Title: Cog4 Conserved oligomeric Golgi complex subunit 4, Mus musculus

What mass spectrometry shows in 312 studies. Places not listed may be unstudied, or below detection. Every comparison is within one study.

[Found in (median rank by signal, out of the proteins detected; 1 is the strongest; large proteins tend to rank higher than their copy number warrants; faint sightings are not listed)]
* cardiac outflow tract; no. 200 of 6200 (1 study)
* dorsal root ganglion; no. 1300 of 7900 (3 studies, 97 to 2400)
* embryo head; no. 1500 of 7400 (1 study)
* NSC-34 cells; no. 1500 of 6300 (1 study)
* round spermatids; no. 1500 of 6100 (2 studies, 1100 to 1900)
* fibroblasts; no. 1700 of 7900 (1 study)
* proximal colon; no. 1600 of 5900 (1 study)
* pancreas; no. 1800 of 7000 (3 studies, 1600 to 2400)
* testis; no. 1600 of 5500 (8 studies, middle half 1500 to 2600)
* paw skin; no. 1900 of 6900 (2 studies, 260 to 3500)
* B16 cells; no. 1700 of 5600 (1 study)
* distal colon; no. 1800 of 6000 (1 study)
* B16-F10 cells; no. 2000 of 7400 (1 study)
* spermatocytes; no. 2000 of 7000 (1 study)
* cortical astrocytes; no. 1900 of 6500 (1 study)
* podocytes; no. 2000 of 7400 (1 study)
* γδT17 cells; no. 1900 of 6100 (1 study)
* MH22a cells; no. 1900 of 6300 (1 study)
* sublingual gland; no. 1500 of 3900 (1 study)
* N9 microglia; no. 2000 of 6300 (1 study)
* submandibular gland; no. 1600 of 3900 (1 study)
* spermatogonia; no. 2200 of 7300 (1 study)
* pancreatic islets; no. 2200 of 7200 (4 studies, 1800 to 2500)
* lymph node T cells; no. 2200 of 7000 (1 study)
* calvarial osteoblasts; no. 1900 of 4800 (1 study)
* ML-1 cells; no. 2300 of 7000 (1 study)
* sperm; no. 1800 of 4200 (1 study)
* gastric epithelial cells; no. 1800 of 4400 (1 study)
* lung fibroblasts; no. 2400 of 7100 (1 study)
* splenic red pulp macrophages; no. 2200 of 6400 (1 study)
* hepatocytes; no. 2400 of 7100 (2 studies, 1400 to 3400)
* spinal cord macrophages; no. 2600 of 8400 (1 study)
* LLC cells; no. 2100 of 5500 (1 study)
* pericytes; no. 2000 of 5000 (1 study)
* colon epithelial cells; no. 2000 of 4700 (5 studies, 1200 to 3100)
* ileum; no. 2300 of 6100 (1 study)
* large intestine; no. 2500 of 7300 (1 study)
* granulosa cells; no. 1700 of 3200 (1 study)
* tenocytes; no. 2400 of 6200 (1 study)
* liver sinusoidal endothelial cells; no. 2500 of 6500 (1 study)
* MutuDC cells; no. 2500 of 6400 (1 study)
* mini-oocytes; no. 2400 of 6000 (1 study)
* nucleus pulposus; no. 2000 of 4300 (1 study)
* naive CD4+ T cells; no. 2100 of 4500 (1 study)
* colon epithelium (Mus musculus with Citrobacter rodentium); no. 2500 of 6300 (1 study)
* pluripotent stem cells; no. 2700 of 7000 (1 study)
* glomeruli; no. 3200 of 9700 (1 study)
* reticulocytes; no. 1600 of 2500 (1 study)
* posterior presomitic mesoderm; no. 2800 of 7400 (1 study)
* B cells; no. 2700 of 6800 (2 studies, 2100 to 3300)
* somites; no. 2900 of 7500 (1 study)
* anterior presomitic mesoderm; no. 2900 of 7500 (1 study)
* kidney glomerulus; no. 3100 of 8800 (1 study)
* late 2-cell embryo; no. 2400 of 5200 (2 studies, 2400 to 2500)
* forebrain; no. 2900 of 7600 (1 study)
* Th17 cells; no. 2600 of 6000 (1 study)
* KPK cells; no. 2000 of 3700 (1 study)
* late 1-cell embryo; no. 2500 of 5200 (2 studies, 2400 to 2500)
* full-grown oocytes; no. 2100 of 3800 (2 studies, 2000 to 2200)
* Th2 cells; no. 2900 of 7200 (2 studies, 2400 to 3300)
* MII oocytes; no. 2500 of 5200 (2 studies, 2300 to 2700)
* blastocyst; no. 2500 of 5100 (2 studies, 2000 to 2900)
* pancreatic cancer organoids; no. 2500 of 5100 (1 study)
* Paneth cells (Mus musculus with Salmonella enterica); no. 2400 of 4600 (1 study)
* Paneth cells; no. 2400 of 4600 (1 study)
* KP-1 cells; no. 2100 of 3600 (1 study)
* cortical neurons (Mus musculus with West Nile virus); no. 2500 of 4800 (1 study)
* skin fibroblasts; no. 2600 of 5400 (1 study)
* diaphragm; no. 2800 of 6100 (1 study)
* colon; no. 3200 of 8200 (4 studies, 2300 to 4300)
* liver endothelial cells; no. 2300 of 4100 (1 study)
* oocytes; no. 2300 of 3900 (3 studies, 1600 to 2500)
* intestinal epithelial cells; no. 3100 of 7300 (1 study)
* kidney tubules; no. 2900 of 6100 (2 studies, 2400 to 3400)
* activated CD4+ T cells; no. 2500 of 4600 (2 studies, 2300 to 2800)
* embryonic fibroblasts; no. 3100 of 6600 (14 studies, middle half 2200 to 3600)
* bone marrow; no. 3300 of 7600 (2 studies, 3100 to 3500)
* embryonic stem cells; no. 2700 of 5100 (22 studies, middle half 2400 to 3200)
* embryo; no. 2800 of 5400 (2 studies, 2600 to 3000)
* blood progenitor cells; no. 3500 of 8300 (1 study)
* T cells; no. 3300 of 7400 (1 study)
* retina; no. 3100 of 6700 (4 studies, 2400 to 3600)
* heart; no. 2600 of 4400 (10 studies, middle half 2200 to 2900)
* NIH-3T3 cells; no. 2900 of 5800 (4 studies, 1700 to 3900)
* subcutaneous adipose tissue; no. 3600 of 8700 (1 study)
* midbrain; no. 2700 of 5100 (1 study)
* mIMCD3 cells; no. 2800 of 5400 (1 study)
* gastruloids; no. 2800 of 5000 (1 study)
* hippocampal neurons; no. 3400 of 7300 (2 studies, 2900 to 3900)
* IMG microglial cells; no. 3500 of 7700 (2 studies, 3400 to 3600)
* visceral adipose tissue; no. 3700 of 8700 (1 study)
* spinal cord neural stem cells; no. 2900 of 5400 (1 study)
* forebrain excitatory neurons; no. 2700 of 4700 (1 study)
* intestine; no. 3200 of 6200 (2 studies, 2000 to 4300)
* E0771 cells; no. 3100 of 6000 (1 study)
* immortalized bone marrow-derived macrophages; no. 3000 of 5400 (2 studies, 2600 to 3300)
* activated B cells; no. 3600 of 7800 (2 studies, 3500 to 3600)
* sciatic nerve; no. 3400 of 7000 (3 studies, 1900 to 3500)
* hepatoma cells; no. 3800 of 8600 (1 study)
* AML12 cells; no. 3100 of 5800 (2 studies, 2700 to 3500)
* lung; no. 3300 of 6300 (11 studies, middle half 2800 to 3400)
* bone marrow neutrophils; no. 2700 of 4200 (1 study)
* heart left ventricle; no. 2900 of 5100 (2 studies, 2400 to 3400)
* small intestine; no. 3200 of 6000 (2 studies, 2400 to 4000)
* lung neutrophils; no. 2700 of 4200 (1 study)
* head; no. 3100 of 5800 (1 study)
* primary neurons; no. 4000 of 9200 (1 study)
* preosteoclasts; no. 3100 of 5600 (1 study)
* cerebellum; no. 3400 of 6600 (3 studies, 2600 to 3600)
* brain endothelial cells; no. 3400 of 6400 (2 studies, 3000 to 3700)
* Neuro-2a cells; no. 3600 of 7200 (2 studies, 2100 to 5000)
* striatum; no. 3600 of 7200 (4 studies, 3000 to 4000)
* liver; no. 3300 of 6200 (35 studies, middle half 2600 to 3700)
* gonadal white adipocytes; no. 3700 of 7600 (1 study)
* Ba/F3 cells; no. 3100 of 5300 (2 studies, 2600 to 3600)
* CD4+ T cells; no. 3600 of 7100 (6 studies, 2500 to 4400)
* bone marrow-derived macrophages; no. 3400 of 6300 (6 studies, 1500 to 3600)
* stomach; no. 3700 of 7700 (3 studies, 2800 to 4600)
* iKras PDAC cells; no. 3100 of 5100 (1 study)
* microglia; no. 3700 of 7400 (3 studies, 3100 to 3800)
* bEnd.3 cells; no. 3200 of 5300 (2 studies, 2800 to 3600)
* BV-2 cells; no. 3400 of 6200 (3 studies, 2800 to 3700)
* C2C12 cells; no. 3700 of 7200 (1 study)
* glomerular endothelial cells; no. 2800 of 4000 (1 study)
* kidney; no. 3600 of 6600 (11 studies, middle half 3100 to 4100)
* adipose tissue; no. 3600 of 6500 (1 study)
* small intestine epithelium; no. 3100 of 4900 (1 study)
* cultured hippocampal neurons; no. 3000 of 4400 (1 study)
* cultured microglia; no. 3800 of 7000 (1 study)
* gonadal adipose tissue; no. 3600 of 6400 (1 study)
* preMegE bone marrow progenitors; no. 2900 of 4200 (1 study)
* CGR8 cells; no. 3500 of 6000 (1 study)
* cytotoxic T cells; no. 3700 of 6600 (5 studies, 3400 to 4100)
* hippocampus; no. 3800 of 6800 (7 studies, 2300 to 4900)
* natural killer cells; no. 3100 of 4600 (1 study)
* lung adenocarcinoma cells; no. 3500 of 5500 (1 study)
* hematopoietic progenitor cells; no. 3800 of 6600 (1 study)
* LM3 cells; no. 3600 of 5800 (1 study)
* brown adipose tissue; no. 3700 of 6100 (3 studies, 1500 to 3900)
* CD8+ T cells; no. 3900 of 6800 (10 studies, middle half 3500 to 4100)
* cortex; no. 3900 of 6700 (1 study)
* RAW264.7 cells; no. 3600 of 5500 (2 studies, 3400 to 3700)
* subcutaneous white adipose tissue; no. 3700 of 6100 (3 studies, 3600 to 4300)
* AML cells; no. 3600 of 5600 (1 study)
* right atrium; no. 3600 of 5500 (1 study)
* cortical neurons; no. 4000 of 6900 (3 studies, 2700 to 4500)
* Hepa 1-6 cells; no. 4300 of 7800 (1 study)
* activated splenocytes; no. 3500 of 5000 (1 study)
* mast cells; no. 4000 of 6600 (1 study)
* peritoneal macrophages; no. 4000 of 6800 (1 study)
* thoracic aorta; no. 4400 of 7900 (1 study)
* thalamus; no. 4600 of 8800 (1 study)
* left atrium; no. 3600 of 5500 (1 study)
* brain; no. 4300 of 7400 (7 studies, 2900 to 4800)
* spinal cord stem cell cultures; no. 4400 of 7700 (1 study)
* BMA3.1A7 cells; no. 3700 of 5500 (1 study)
* epididymal white adipose tissue; no. 3900 of 6200 (3 studies, 2800 to 4200)
* MIN6 cells; no. 4700 of 8300 (1 study)
* thymus; no. 4600 of 8000 (1 study)
* ovary; no. 4300 of 6900 (2 studies, 3900 to 4800)
* spleen; no. 4700 of 8100 (7 studies, 3200 to 6000)
* primary myoblasts; no. 4100 of 6000 (1 study)
* bone marrow inflammatory monocytes; no. 4300 of 6700 (1 study)
* J774A.1 cells; no. 4100 of 5900 (1 study)
* pancreatic cancer cells; no. 4500 of 7100 (1 study)
* cerebral cortex; no. 4600 of 7100 (4 studies, 4100 to 5200)

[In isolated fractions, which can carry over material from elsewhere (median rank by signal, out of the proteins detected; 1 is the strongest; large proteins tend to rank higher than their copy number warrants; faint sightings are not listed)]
* primary myoblasts, cytoplasm; no. 1000 of 3800 (1 study)
* cerebral cortex, cytosol; no. 1800 of 8200 (1 study)
* hippocampus, cytosol; no. 2000 of 7800 (1 study)

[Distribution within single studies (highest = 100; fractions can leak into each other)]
* large intestine 100, small intestine 96, stomach 84, lung 70, down to heart 43
* dorsal root ganglion 100, paw skin 51, sciatic nerve 1, dorsal spinal cord 1

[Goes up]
* high-fat diet-induced obesity vs chow-fed control — inguinal white adipose tissue of adult male C57BL/6J mice — 1.7-fold (n=5)
* hepatocyte-specific Atg7 knockout vs control — cytoplasmic fraction of livers from 3-month-old C57BL/6 mice — 2-fold
* hepatocyte Atg7 knockout with p62 S351A vs control — cytoplasmic fraction of livers from 3-month-old C57BL/6 mice — 1.7-fold
* APP NL-G-F knock-in vs wild type, 12 months old — CD11b-positive microglia isolated from cerebrum of mice — 1.5-fold (n=3)
* Mettl9 knockout vs wild type — neural stem cells differentiated in culture from mouse E14 embryonic stem cells — 1.6-fold (n=3)
* beta-cell Atg7 knockout vs littermate control — islets of Langerhans from young adult mice — 1.4-fold (n=3)

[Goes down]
* wild-type C. rodentium-attached cells (6 dpi) vs uninfected — EpCAM+ colonic epithelial cells sorted from distal colon of C57BL/6 mice — 1.6-fold (n=3)
* CRM12 C. rodentium-attached cells (6 dpi) vs uninfected — EpCAM+ colonic epithelial cells sorted from distal colon of C57BL/6 mice — 1.7-fold (n=3)
* IgE and IL-4 vs untreated — cultured primary mouse mast cells — 1.8-fold (n=4)
* 24 h 2D culture of primary hepatocytes vs whole liver — primary hepatocytes isolated from liver of adult male C57BL/6NTac mice and 2D-cultured vs liver of adult male C57BL/6NTac mice — 2.8-fold (n=8)

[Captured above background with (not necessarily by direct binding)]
* 10 µM sterculic acid vs vehicle, both after 100 ng/mL LPS for 24 h — streptavidin pull-downs of biotin-tetrazine clicked proteins from mouse DC2.4 dendritic cells — quantified only in sterculic acid + LPS (n=3)
* Advillin-Cre TurboID vs Cre-negative control, both given biotin water — streptavidin pull-downs from L3-L5 dorsal root ganglia of adult mice fed biotin water — quantified only in TurboID neurons (n=8)

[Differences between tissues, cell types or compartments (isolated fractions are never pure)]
* dorsal spinal cord vs dorsal root ganglia — Mus musculus — 97-fold lower (n=6)
* kidney vs brain — Mus musculus — 1.4-fold higher (n=2)
* liver vs brain — Mus musculus — 1.4-fold higher (n=2)
* lung vs liver — Mus musculus membranes — quantified only in Liver untreated (n=3)
* lung vs liver, ZT7 — Mus musculus nuclear extract — 1.7-fold lower (n=3)

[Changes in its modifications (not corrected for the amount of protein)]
* S6 phosphorylation (Q8R1U1): HBSS starvation (1 h) vs fed DMEM, in ULK1-re-expressing cells — ULK1/ULK2 double knockout mouse embryonic fibroblasts — 1.7-fold higher (n=5)
* S6 phosphorylation (Q8R1U1): 72 h of epiblast-like cell induction vs untreated — mouse embryonic stem cells (E14TG2a) differentiated towards epiblast-like cells — quantified only in 0 min (n=4)
* Y123 phosphotyrosine (Q8R1U1): Fgfr2 lacking exon 18 vs full-length Fgfr2 — mouse NMuMG mammary epithelial cells stably expressing the indicated construct — 3.2-fold lower (n=3)